== Cer 18:1;O2/26:2 ==

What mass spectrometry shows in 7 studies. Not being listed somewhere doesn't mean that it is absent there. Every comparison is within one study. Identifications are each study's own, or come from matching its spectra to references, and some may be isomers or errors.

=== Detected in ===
liver (Mus musculus)	2 studies
skeletal muscle (Danio rerio)	1 study
blood plasma (Homo sapiens)	1 study
bone (Homo sapiens)	1 study
MIA PaCa-2 cells (Homo sapiens)	1 study
PANC-1 cells (Homo sapiens)	1 study
adrenal gland (Mus musculus)	1 study
feces (Mus musculus)	1 study
liver tumor (Mus musculus)	1 study

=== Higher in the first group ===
liver tumors of male Alb-Cre mice aged 18 months vs livers of male Alb-Cre mice aged 18 months | SART1 knockout liver tumors vs wild type liver, at 18 months | 2.6-fold (n=3)

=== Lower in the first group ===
blood plasma of adult men | chronic fatigue syndrome vs healthy control | 1.5-fold (n=18)